# Amoxicillin and luminal metabolites of the mouse colon

Colonic contents from C57BL/6 mice given amoxicillin or vehicle in drinking water for 24 hours were analysed by untargeted LC-MS/MS. Amoxicillin is a penicillin-class antibiotic that inhibits bacterial cell-wall synthesis. Colonic bacteria produce secondary bile acids and break down dietary plant compounds such as isoflavones, lignans and saponins.

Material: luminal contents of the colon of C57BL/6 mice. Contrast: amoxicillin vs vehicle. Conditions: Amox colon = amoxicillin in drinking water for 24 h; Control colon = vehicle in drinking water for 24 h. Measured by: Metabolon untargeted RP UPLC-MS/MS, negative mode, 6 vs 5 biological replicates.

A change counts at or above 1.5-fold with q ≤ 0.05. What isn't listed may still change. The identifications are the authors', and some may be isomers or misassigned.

Of 435 compounds tested, 84 were higher and 80 lower in “Amox colon” than in “Control colon”.

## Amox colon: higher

| name | factor |
| --- | --- |
| Pinitol | 480-fold |
| Digalactosylglycerol (tentative) | 200-fold |
| Amoxicillin | 130-fold |
| Daidzein sulfate | 120-fold |
| Genistein glucuronide (tentative) | 78-fold |
| Ferulic acid 4-sulfate | 67-fold |
| Soyasaponin II | 60-fold |
| Soyasaponin I | 52-fold |
| Glycitein sulfate | 40-fold |
| 2'-O-Methyluridine | 36-fold |
| Dihydrocaffeic acid sulfate | 27-fold |
| Pyroglutamylvaline | 26-fold |
| beta-Citrylglutamic acid | 23-fold |
| Dihydroferulic acid sulfate | 22-fold |
| 4-Hydroxycinnamic acid sulfate | 22-fold |
| Ferulylglycine | 19-fold |
| Daidzein 7-O-glucuronide | 19-fold |
| Apigenin 7-O-(6-malonylglucoside) | 19-fold |
| N-Succinylisoleucine | 17-fold |
| N6-Carbamoylthreonyladenosine | 16-fold |
| Vanilloylglycine | 16-fold |
| N-Acetylaspartylglutamic acid | 15-fold |
| Feruloylquinic acid | 15-fold |
| 3-Hydroxypropylmercapturic acid | 14-fold |
| Glycitein glucuronide (tentative) | 12-fold |
| Ethyl beta-glucopyranoside | 12-fold |
| 3-Hydroxydodecanedioic acid (tentative) | 12-fold |
| Soyasaponin III | 11-fold |
| N-Lactoylhistidine | 11-fold |
| Vanillin sulfate | 11-fold |
| 4-Hydroxyhippuric acid | 10-fold |
| Vanillactic acid | 8.9-fold |
| N-Lactoyl isoleucine | 8.6-fold |
| N-Carbamoylvaline | 8-fold |
| 4-Hydroxyphenylacetic acid sulfate | 8-fold |
| 1,2,3-Benzenetriol sulfate | 7-fold |
| Pyroglutamylalanine (tentative) | 6.8-fold |
| N-Lactoylvaline | 6.7-fold |
| MG 22:6 (tentative) | 6.3-fold |
| Tyrosine O-sulfate | 6.2-fold |
| N-Succinylleucine | 5.6-fold |
| Erythrose | 5.5-fold |
| alpha-CMBHC glucuronide | 5.2-fold |
| 3-(3-Amino-3-carboxypropyl)uridine (tentative) | 4.8-fold |
| Sinapic acid | 4.6-fold |
| 4-Acetylcatechol sulfate | 4.6-fold |
| Genistein | 4.6-fold |
| 2-Acetamidophenol sulfate | 4.2-fold |
| Naringenin | 4.1-fold |
| N-Acetylvaline | 4.1-fold |
| S-Sulfocysteine | 3.9-fold |
| Diosmetin | 3.5-fold |
| Aconitic acid | 3.5-fold |
| Indoleacetylglycine | 3.4-fold |
| Apigenin | 3.4-fold |
| Vanillic acid | 3.3-fold |
| N-Acetylmethionine | 3.2-fold |
| N-Acetylisoleucine | 3.2-fold |
| Citric acid | 2.8-fold |
| 4-Acetylphenol sulfate | 2.8-fold |
| Tartronic acid | 2.8-fold |
| Isoxanthohumol | 2.7-fold |
| LPC P-16:0 (tentative) | 2.7-fold |
| gamma-CEHC glucuronide (tentative) | 2.6-fold |
| LPE 18:0 (tentative) | 2.5-fold |
| LPE 20:5 (tentative) | 2.5-fold |
| MG 20:5 (tentative) | 2.5-fold |
| MG 14:0 | 2.5-fold |
| gamma-Glutamyltyrosine | 2.4-fold |
| N-Acetylphenylalanine | 2.3-fold |
| 1-Methyl-5-imidazolelactic acid | 2.3-fold |
| LPE 18:2 (tentative) | 2.3-fold |
| LPI 16:0 | 2.2-fold |
| Docosanedioic acid | 2.1-fold |
| LPE 14:0 | 2-fold |
| N-Lactoyl leucine | 2-fold |
| LPE 18:1 | 2-fold |
| LPC 22:6 (tentative) | 2-fold |
| Pseudouridine | 2-fold |
| Leu-Val-Val | 1.9-fold |
| Phenol glucuronide | 1.8-fold |
| LPA 18:2 (tentative) | 1.8-fold |
| LPS 16:0 (tentative) | 1.7-fold |
| Stearic acid | 1.7-fold |

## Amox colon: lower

| metabolite | factor |
| --- | --- |
| Deoxycholic acid | 610-fold |
| 3-Dehydrodeoxycholic acid | 480-fold |
| 12-Ketolithocholic acid | 430-fold |
| Lithocholic acid | 280-fold |
| 3-(3-Hydroxyphenyl)propionic acid | 220-fold |
| Equol | 190-fold |
| Ursocholic acid | 96-fold |
| Isohyodeoxycholic acid | 90-fold |
| Enterolactone | 86-fold |
| beta-Muricholic acid | 83-fold |
| Dehydrolithocholic acid | 73-fold |
| alpha-Muricholic acid | 72-fold |
| 6beta-Hydroxylithocholic acid | 71-fold |
| 6-Oxolithocholic acid | 58-fold |
| 3-(4-Hydroxyphenyl)propionic acid | 51-fold |
| Hyodeoxycholic acid | 51-fold |
| 7-Ketodeoxycholic acid | 39-fold |
| Hyocholic acid | 38-fold |
| 10-Hydroxystearic acid | 23-fold |
| Phenylacetic acid | 21-fold |
| Gentisic acid | 21-fold |
| N-Linoleoyltaurine (tentative) | 20-fold |
| N-Acetylaspartic acid | 14-fold |
| Taurolithocholic acid | 9.8-fold |
| Enterodiol | 9-fold |
| FMN | 8.8-fold |
| 4-Hydroxyphenylacetic acid | 8.7-fold |
| FA 22:3 (tentative) | 8.4-fold |
| 3-Dehydrocholic acid | 8.4-fold |
| 4-Methyl-2-oxopentanoic acid | 7.8-fold |
| Cholic acid | 7.5-fold |
| Chenodeoxycholic acid | 6.9-fold |
| LPG 18:2 (tentative) | 6.4-fold |
| FA 16:1;DC (tentative) | 6.3-fold |
| 5-HETrE | 5.8-fold |
| Syringic acid | 5.8-fold |
| 3-Methyl-2-oxopentanoic acid | 5.7-fold |
| FAD | 5.3-fold |
| Octadecenedioic acid | 5.3-fold |
| N-Oleoyltaurine | 5.1-fold |
| Indolelactic acid | 4.1-fold |
| Kynurenic acid | 4.1-fold |
| Malic acid | 3.9-fold |
| 1-Methyl-beta-carboline-3-carboxylic acid | 3.8-fold |
| 3beta-Hydroxy-5-cholestenoic acid | 3.6-fold |
| Valylglycine | 3.5-fold |
| Thymine | 3.4-fold |
| Adenylyladenosine (tentative) | 3.4-fold |
| N-Linolenoyltaurine (tentative) | 3.3-fold |
| 9,10-DiHOME | 3.2-fold |
| 2-Hydroxyisocaproic acid | 3.2-fold |
| Phenyllactic acid | 3.1-fold |
| Sebacic acid | 2.9-fold |
| 12,13-DiHOME | 2.7-fold |
| FA 15:0 | 2.7-fold |
| Undecanedioic acid | 2.7-fold |
| DGMG 16:0 (tentative) | 2.5-fold |
| Hexadecanedioic acid | 2.4-fold |
| Heptadecanedioic acid | 2.4-fold |
| N-Palmitoleoyltaurine (tentative) | 2.3-fold |
| Octadecanedioic acid | 2.3-fold |
| Lactobacillic acid | 2.2-fold |
| N-Formylphenylalanine | 2.1-fold |
| Isoleucylglycine | 2.1-fold |
| Tetradecanedioic acid | 2.1-fold |
| N-Stearoyltaurine | 2.1-fold |
| Coumestrol | 2.1-fold |
| FA 18:3 | 2-fold |
| 3-Hydroxyoleic acid (tentative) | 2-fold |
| FA 12:1;DC (tentative) | 2-fold |
| 4-Pyridoxic acid | 2-fold |
| FA 16:2 | 1.9-fold |
| Ferulic acid | 1.9-fold |
| 4-Hydroxyphenylpyruvic acid | 1.9-fold |
| Tyrosol | 1.8-fold |
| Stearidonic acid | 1.8-fold |
| FA 16:3 | 1.8-fold |
| Azelaic acid | 1.8-fold |
| 16-Hydroxypalmitic acid | 1.7-fold |
| Indoleacetic acid | 1.7-fold |

Secondary bile acids, equol, enterolactone, enterodiol and bacterial phenolic acids such as 3-(3-hydroxyphenyl)propionic and phenylacetic acid drop strongly. Meanwhile pinitol, digalactosylglycerol, soyasaponins and isoflavone conjugates from the soy-containing diet build up.